## Dystroglycan 1 (DAG1), Equus caballus [A0A9L0RM40]

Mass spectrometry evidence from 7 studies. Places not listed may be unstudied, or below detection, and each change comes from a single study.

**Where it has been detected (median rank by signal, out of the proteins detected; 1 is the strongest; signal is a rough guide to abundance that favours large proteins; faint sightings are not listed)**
• right ventricle  no. 380 of 4600 (1 study)
• left ventricle  no. 430 of 3600 (2 studies, 370 to 490)
• right atrium  no. 470 of 3900 (2 studies, 430 to 510)
• left atrium  no. 530 of 3100 (3 studies, 460 to 1000)
• seminal plasma  no. 290 of 550 (1 study)
• superficial digital flexor tendon  no. 910 of 4600 (1 study)
• deep digital flexor tendon  no. 1000 of 3900 (1 study)
• common digital extensor tendon  no. 1000 of 3800 (1 study)
• endometrium  no. 1000 of 2000 (1 study)
• myofibroblasts  no. 1900 of 3200 (1 study)